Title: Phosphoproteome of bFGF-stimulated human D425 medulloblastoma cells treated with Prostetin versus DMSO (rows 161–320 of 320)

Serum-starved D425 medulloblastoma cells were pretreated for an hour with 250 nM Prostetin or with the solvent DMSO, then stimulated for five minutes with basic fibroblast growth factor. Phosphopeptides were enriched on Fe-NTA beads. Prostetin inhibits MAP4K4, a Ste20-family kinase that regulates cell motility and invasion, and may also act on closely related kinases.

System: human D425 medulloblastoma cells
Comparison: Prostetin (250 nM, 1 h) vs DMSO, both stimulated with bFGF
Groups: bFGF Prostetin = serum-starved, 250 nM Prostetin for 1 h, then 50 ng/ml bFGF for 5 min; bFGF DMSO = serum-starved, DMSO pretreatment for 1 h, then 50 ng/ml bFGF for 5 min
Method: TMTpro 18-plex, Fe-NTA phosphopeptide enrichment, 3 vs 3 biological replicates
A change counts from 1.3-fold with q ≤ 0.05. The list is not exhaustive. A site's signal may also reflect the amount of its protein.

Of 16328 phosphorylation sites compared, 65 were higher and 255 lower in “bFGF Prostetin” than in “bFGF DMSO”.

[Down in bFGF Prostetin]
Protein dispatched homolog 1 (DISP1 S1350) [Q96F81]	1.6×, 3/3 agree
Protein phosphatase inhibitor 2 (PPP1R2 S20) [P41236]	1.6×, 3/3 agree
Angiomotin-like protein 2 (AMOTL2 S166) [Q9Y2J4]	1.6×, 3/3 agree
Protein phosphatase 1 regulatory subunit 12A (PPP1R12A S422) [O14974]	1.6×, 3/3 agree
Rho guanine nucleotide exchange factor 18 (ARHGEF18 S1202) [Q6ZSZ5]	1.6×, 3/3 agree
Protein transport protein Sec61 subunit beta (SEC61B S49) [P60468]	1.6×, 3/3 agree
Protein TANC1 (TANC1 T687) [Q9C0D5]	1.6×, 3/3 agree
RNA-binding protein 15 (RBM15 S58) [Q96T37]	1.6×, 3/3 agree
Serine/threonine-protein kinase PAK 4 (PAK4 T207) [O96013]	1.6×, 3/3 agree
Leucine-rich repeat-containing protein 1 (LRRC1 T474) [Q9BTT6]	1.6×, 3/3 agree
Tyrosine-protein phosphatase non-receptor type 13 (PTPN13 T320) [Q12923]	1.6×, 3/3 agree
Alpha-adducin (ADD1 S135) [P35611]	1.6×, 3/3 agree
Nucleolar protein 6 (NOL6 S283) [Q9H6R4]	1.6×, 3/3 agree
Uncharacterized protein KIAA1614 (KIAA1614 S518) [Q5VZ46]	1.6×, 3/3 agree
Transmembrane protein 263 (TMEM263 S77) [Q8WUH6]	1.6×, 3/3 agree
Interferon gamma receptor 1 (IFNGR1 T295) [P15260]	1.6×, 3/3 agree
B-cell CLL/lymphoma 7 protein family member A (BCL7A S207) [Q4VC05]	1.6×, 3/3 agree
Caskin-2 (CASKIN2 S358) [Q8WXE0]	1.6×, 3/3 agree
Actin-binding LIM protein 1 (ABLIM1 S655) [O14639]	1.6×, 3/3 agree
Monocarboxylate transporter 1 (SLC16A1 S213) [P53985]	1.6×, 3/3 agree
Uncharacterized protein DKFZp434B061 (Q9UF83 S186)	1.6×, 3/3 agree
Nucleolar and coiled-body phosphoprotein 1 (NOLC1 S456) [Q14978]	1.6×, 3/3 agree
Fasciculation and elongation protein zeta-2 (FEZ2 S65) [Q9UHY8]	1.6×, 3/3 agree
Rho GTPase-activating protein 21 (ARHGAP21 S623) [Q5T5U3]	1.6×, 3/3 agree
Eukaryotic translation initiation factor 4 gamma 1 (EIF4G1 S1209) [Q04637]	1.6×, 3/3 agree
Tight junction protein 1 (TJP1 T1167) [Q07157]	1.6×, 3/3 agree
Arfaptin-1 (ARFIP1 S132) [P53367]	1.6×, 3/3 agree
G protein-regulated inducer of neurite outgrowth 3 (GPRIN3 S460) [Q6ZVF9]	1.6×, 3/3 agree
Usherin (USH2A T5111) [O75445]	1.5×, 3/3 agree
Tight junction protein 1 (TJP1 S1142) [Q07157]	1.5×, 3/3 agree
Plexin-A1 (PLXNA1 T1615) [Q9UIW2]	1.5×, 3/3 agree
Serine/threonine-protein kinase 36 (STK36 T384) [Q9NRP7]	1.5×, 3/3 agree
Transcription factor Jun (JUN S63) [P05412]	1.5×, 3/3 agree
Serine/threonine-protein kinase PAK 4 (PAK4 S148) [O96013]	1.5×, 3/3 agree
CLIP-associating protein 2 (CLASP2 S430) [O75122]	1.5×, 3/3 agree
Splicing regulator ARVCF (ARVCF S203) [O00192]	1.5×, 3/3 agree
Ras association domain-containing protein 8 (RASSF8 S387) [Q8NHQ8]	1.5×, 3/3 agree
Immunity-related GTPase family Q protein (IRGQ S403) [Q8WZA9]	1.5×, 3/3 agree
Inositol hexakisphosphate kinase 1 (IP6K1 S197) [Q92551]	1.5×, 3/3 agree
Sorting nexin-2 (SNX2 S226) [O60749]	1.5×, 3/3 agree
Transmembrane protein 94 (TMEM94 S668) [Q12767]	1.5×, 3/3 agree
TBC1 domain family member 5 (TBC1D5 S522) [Q92609]	1.5×, 3/3 agree
Asparagine--tRNA ligase, cytoplasmic (NARS1 S88) [O43776]	1.5×, 3/3 agree
Pleckstrin homology domain-containing family A member 5 (PLEKHA5 T460) [Q9HAU0]	1.5×, 3/3 agree
Afadin (AFDN S1275) [P55196]	1.5×, 3/3 agree
Bcl2-associated agonist of cell death (BAD S134) [Q92934]	1.5×, 3/3 agree
SH3 domain-binding protein 2 (SH3BP2 S444) [P78314]	1.5×, 3/3 agree
Eukaryotic translation initiation factor 4 gamma 1 (EIF4G1 S1097) [Q04637]	1.5×, 3/3 agree
Leucine zipper putative tumor suppressor 2 (LZTS2 S570) [Q9BRK4]	1.5×, 3/3 agree
Rapamycin-insensitive companion of mTOR (RICTOR T1103) [Q6R327]	1.5×, 3/3 agree
NHS-like protein 1 (NHSL1 S662) [Q5SYE7]	1.5×, 3/3 agree
BET1 homolog (BET1 S50) [O15155]	1.5×, 3/3 agree
Signal recognition particle receptor subunit alpha (SRPRA S177) [P08240]	1.5×, 3/3 agree
Neurofibromin (NF1 S657) [P21359]	1.5×, 3/3 agree
Adenomatous polyposis coli protein (APC S1610) [P25054]	1.5×, 3/3 agree
Afadin (AFDN T1334) [P55196]	1.5×, 3/3 agree
Ras-related protein Rab-35 (RAB35 T76) [Q15286]	1.5×, 3/3 agree
Histone lysine demethylase PHF8 (PHF8 S804) [Q9UPP1]	1.5×, 3/3 agree
Apoptosis-stimulating of p53 protein 2 (TP53BP2 T355) [Q13625]	1.5×, 3/3 agree
Spectrin beta chain, non-erythrocytic 1 (SPTBN1 T2187) [Q01082]	1.5×, 3/3 agree
Heat shock 70 kDa protein 4L (HSPA4L T571) [O95757]	1.5×, 3/3 agree
Endoribonuclease Dicer (DICER1 S1142) [Q9UPY3]	1.5×, 3/3 agree
SAM and SH3 domain-containing protein 1 (SASH1 S355) [O94885]	1.5×, 3/3 agree
Anillin (ANLN S485) [Q9NQW6]	1.5×, 3/3 agree
Mitogen-activated protein kinase kinase kinase kinase 4 (MAP4K4 T834) [O95819]	1.5×, 3/3 agree
Nuclear pore complex protein Nup214 (NUP214 S1023) [P35658]	1.5×, 3/3 agree
Solute carrier family 12 member 2 (SLC12A2 S77) [P55011]	1.5×, 3/3 agree
Protein polybromo-1 (PBRM1 S948) [Q86U86]	1.5×, 3/3 agree
3-hydroxy-3-methylglutaryl-coenzyme A reductase (HMGCR S504) [P04035]	1.5×, 3/3 agree
Eukaryotic translation initiation factor 4E (EIF4E S209) [P06730]	1.5×, 3/3 agree
Striatin (STRN T265) [O43815]	1.5×, 3/3 agree
Transcription factor BTF3 (BTF3 T69) [P20290]	1.5×, 3/3 agree
Metastasis-associated protein MTA2 (MTA2 S548) [O94776]	1.5×, 3/3 agree
Protein phosphatase 1 regulatory subunit 14B (PPP1R14B T57) [Q96C90]	1.5×, 3/3 agree
Unconventional myosin-X (MYO10 T1228) [Q9HD67]	1.4×, 3/3 agree
Beta-adrenergic receptor kinase 1 (GRK2 S685) [P25098]	1.4×, 3/3 agree
FUN14 domain-containing protein 2 (FUNDC2 S151) [Q9BWH2]	1.4×, 3/3 agree
AP-2 complex subunit mu (AP2M1 S236) [Q96CW1]	1.4×, 3/3 agree
Rab proteins geranylgeranyltransferase component A 1 (CHM S652) [P24386]	1.4×, 3/3 agree
Cyclin-Y (CCNY T331) [Q8ND76]	1.4×, 3/3 agree
Zinc finger C3HC-type protein 1 (ZC3HC1 S354) [Q86WB0]	1.4×, 3/3 agree
RNA polymerase II subunit A C-terminal domain phosphatase (CTDP1 S908) [Q9Y5B0]	1.4×, 3/3 agree
Protein phosphatase 1 regulatory subunit 12C (PPP1R12C S427) [Q9BZL4]	1.4×, 3/3 agree
Spastin (SPAST S268) [Q9UBP0]	1.4×, 3/3 agree
Transport and Golgi organization protein 1 homolog (MIA3 S1539) [Q5JRA6]	1.4×, 3/3 agree
CASP8-associated protein 2 (CASP8AP2 S658) [Q9UKL3]	1.4×, 3/3 agree
Serine/threonine-protein kinase PAK 4 (PAK4 S181) [O96013]	1.4×, 3/3 agree
Prelamin-A/C (LMNA S426) [P02545]	1.4×, 3/3 agree
Biogenesis of lysosome-related organelles complex 1 subunit 4 (BLOC1S4 T165) [Q9NUP1]	1.4×, 3/3 agree
Calmodulin-regulated spectrin-associated protein 2 (CAMSAP2 S522) [Q08AD1]	1.4×, 3/3 agree
Kinesin-like protein KIF13A (KIF13A S1287) [Q9H1H9]	1.4×, 3/3 agree
Jupiter microtubule associated homolog 2 (JPT2 S132) [Q9H910]	1.4×, 3/3 agree
Perilipin-3 (PLIN3 S130) [O60664]	1.4×, 3/3 agree
TSC22 domain family protein 4 (TSC22D4 S123) [Q9Y3Q8]	1.4×, 3/3 agree
Microtubule-associated protein 1S (MAP1S S900) [Q66K74]	1.4×, 3/3 agree
Arf-GAP with coiled-coil, ANK repeat and PH domain-containing protein 2 (ACAP2 T244) [Q15057]	1.4×, 3/3 agree
Pleckstrin homology domain-containing family A member 7 (PLEKHA7 T1037) [Q6IQ23]	1.4×, 3/3 agree
Aftiphilin (AFTPH S518) [Q6ULP2]	1.4×, 3/3 agree
Targeting protein for Xklp2 (TPX2 T113) [Q9ULW0]	1.4×, 3/3 agree
MAP/microtubule affinity-regulating kinase 3 (MARK3 S410) [P27448]	1.4×, 3/3 agree
Kinesin-like protein KIF21A (KIF21A S853) [Q7Z4S6]	1.4×, 3/3 agree
Very large A-kinase anchor protein (CRYBG3 S340) [Q68DQ2]	1.4×, 3/3 agree
Sentrin-specific protease 7 (SENP7 S11) [Q9BQF6]	1.4×, 3/3 agree
Cordon-bleu protein-like 1 (COBLL1 S911) [Q53SF7]	1.4×, 3/3 agree
ADP-ribosylation factor GTPase-activating protein 2 (ARFGAP2 S211) [Q8N6H7]	1.4×, 3/3 agree
Disco-interacting protein 2 homolog B (DIP2B S90) [Q9P265]	1.4×, 3/3 agree
Golgin subfamily A member 1 (GOLGA1 S194) [Q92805]	1.4×, 3/3 agree
Charged multivesicular body protein 2a (CHMP2A T112) [O43633]	1.4×, 3/3 agree
Zinc finger protein 318 (ZNF318 S1945) [Q5VUA4]	1.4×, 3/3 agree
Arginine/serine-rich protein PNISR (PNISR S204) [Q8TF01]	1.4×, 3/3 agree
Activating signal cointegrator 1 complex subunit 2 (ASCC2 T724) [Q9H1I8]	1.4×, 3/3 agree
BLOC-1-related complex subunit 7 (BORCS7 S45) [Q96B45]	1.4×, 3/3 agree
Coronin-7 (CORO7 S879) [P57737]	1.4×, 3/3 agree
Phospholipid phosphatase-related protein type 4 (PLPPR4 T416) [Q7Z2D5]	1.4×, 3/3 agree
E3 ubiquitin-protein ligase PDZRN3 (PDZRN3 S774) [Q9UPQ7]	1.4×, 3/3 agree
E3 ubiquitin-protein ligase SH3RF1 (SH3RF1 S727) [Q7Z6J0]	1.4×, 3/3 agree
Nucleosome assembly protein 1-like 1 (NAP1L1 S69) [P55209]	1.4×, 3/3 agree
Fructose-bisphosphate aldolase A (ALDOA S46) [P04075]	1.4×, 3/3 agree
IST1 homolog (IST1 S4) [P53990]	1.4×, 3/3 agree
Probable E3 ubiquitin-protein ligase HECTD4 (HECTD4 S1075) [Q9Y4D8]	1.4×, 3/3 agree
Protein tweety homolog 3 (TTYH3 S437) [Q9C0H2]	1.4×, 3/3 agree
Coiled-coil domain-containing protein 85C (CCDC85C S411) [A6NKD9]	1.4×, 3/3 agree
Rho GTPase-activating protein 12 (ARHGAP12 S406) [Q8IWW6]	1.4×, 3/3 agree
Geranylgeranyl transferase type-2 subunit alpha (RABGGTA S10) [Q92696]	1.4×, 3/3 agree
SNW domain-containing protein 1 (SNW1 T261) [Q13573]	1.4×, 3/3 agree
Transmembrane protein 131 (TMEM131 S1649) [Q92545]	1.4×, 3/3 agree
Photoreceptor cilium actin regulator (PCARE S658) [A6NGG8]	1.4×, 3/3 agree
Rho guanine nucleotide exchange factor 28 (ARHGEF28 S1201) [Q8N1W1]	1.4×, 3/3 agree
Adenomatous polyposis coli protein (APC S851) [P25054]	1.4×, 3/3 agree
Pleckstrin homology domain-containing family A member 7 (PLEKHA7 T454) [Q6IQ23]	1.4×, 3/3 agree
Homeodomain-interacting protein kinase 1 (HIPK1 S1062) [Q86Z02]	1.3×, 3/3 agree
Disintegrin and metalloproteinase domain-containing protein 10 (ADAM10 T719) [O14672]	1.3×, 3/3 agree
Protein FAM8A1 (FAM8A1 S223) [Q9UBU6]	1.3×, 3/3 agree
Solute carrier family 12 member 2 (SLC12A2 S994) [P55011]	1.3×, 3/3 agree
Tyrosine-protein phosphatase non-receptor type 13 (PTPN13 T1464) [Q12923]	1.3×, 3/3 agree
Intermembrane lipid transfer protein VPS13D (VPS13D S2455) [Q5THJ4]	1.3×, 3/3 agree
Pleckstrin homology domain-containing family A member 5 (PLEKHA5 S410) [Q9HAU0]	1.3×, 3/3 agree
Ethylmalonyl-CoA decarboxylase (ECHDC1 S16) [Q9NTX5]	1.3×, 3/3 agree
Rap1 GTPase-activating protein 2 (RAP1GAP2 S558) [Q684P5]	1.3×, 3/3 agree
Peroxisomal membrane protein PEX14 (PEX14 S44) [O75381]	1.3×, 3/3 agree
Neurofibromin (NF1 S2543) [P21359]	1.3×, 3/3 agree
Neuron navigator 1 (NAV1 S672) [Q8NEY1]	1.3×, 3/3 agree
Nucleophosmin (NPM1 S260) [P06748]	1.3×, 3/3 agree
Heterogeneous nuclear ribonucleoprotein A/B (HNRNPAB S242) [Q99729]	1.3×, 3/3 agree
Uncharacterized protein KIAA1671 (KIAA1671 T1185) [Q9BY89]	1.3×, 3/3 agree
Girdin (CCDC88A T1801) [Q3V6T2]	1.3×, 3/3 agree
Transmembrane protein 237 (TMEM237 S106) [Q96Q45]	1.3×, 3/3 agree
Microtubule-associated protein 4 (MAP4 S1000) [P27816]	1.3×, 3/3 agree
Phosphatidylinositol 4-phosphate 3-kinase C2 domain-containing subunit alpha (PIK3C2A S329) [O00443]	1.3×, 3/3 agree
Serine/threonine-protein kinase MARK1 (MARK1 S414) [Q9P0L2]	1.3×, 3/3 agree
Neogenin (NEO1 S1401) [Q92859]	1.3×, 3/3 agree
Transcription termination factor 2 (TTF2 S396) [Q9UNY4]	1.3×, 3/3 agree
Cysteine--tRNA ligase, cytoplasmic (CARS1 S19) [P49589]	1.3×, 3/3 agree
Apoptosis-stimulating of p53 protein 2 (TP53BP2 T389) [Q13625]	1.3×, 3/3 agree
Intersectin-1 (ITSN1 T1065) [Q15811]	1.3×, 3/3 agree
Potassium voltage-gated channel subfamily KQT member 5 (KCNQ5 S902) [Q9NR82]	1.3×, 3/3 agree
Ras-specific guanine nucleotide-releasing factor 2 (RASGRF2 S726) [O14827]	1.3×, 3/3 agree
Actin-binding LIM protein 1 (ABLIM1 S706) [O14639]	1.3×, 3/3 agree
Spectrin beta chain, non-erythrocytic 1 (SPTBN1 T2328) [Q01082]	1.3×, 3/3 agree
Liprin-alpha-1 (PPFIA1 T1159) [Q13136]	1.3×, 3/3 agree